**ZEAMMB73_Zm00001d017271, Adenosine kinase 2, Zea mays**

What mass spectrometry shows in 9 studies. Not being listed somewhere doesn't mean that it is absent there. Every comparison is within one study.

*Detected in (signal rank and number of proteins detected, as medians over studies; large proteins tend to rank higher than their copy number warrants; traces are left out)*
root; rank 21 of 1000 (3 studies, 3 to 52)
root (Zea mays with Herbaspirillum seropedicae); rank 25 of 1000 (1 study)
leaf; rank 110 of 1600 (2 studies, 6 to 220)
callus; rank 190 of 1400 (1 study)
embryo; rank 530 of 1700 (1 study)

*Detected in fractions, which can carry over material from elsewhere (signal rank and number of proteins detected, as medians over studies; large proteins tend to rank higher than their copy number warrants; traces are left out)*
leaf, depleted of abundant proteins; rank 200 of 2100 (1 study)
root, soluble fraction; rank 230 of 1100 (1 study)

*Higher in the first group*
callus induced from immature embryo (one month) vs immature embryo, in callus induced in culture from immature zygotic embryos of maize Tuxpeño VS-535 vs immature zygotic embryos of maize Tuxpeño VS-535: 3-fold (n=3)

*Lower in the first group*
drought (40% field capacity) vs ambient moisture (80% field capacity), both with autoclaved inoculum, in roots of greenhouse-grown maize plants inoculated with Andropogon virginicus soil rhizobiota: quantified only in ambient, sterilized (n=3)
live vs autoclaved Andropogon inoculum, both under ambient moisture, in roots of greenhouse-grown maize plants inoculated with Andropogon virginicus soil rhizobiota: quantified only in ambient, sterilized (n=3)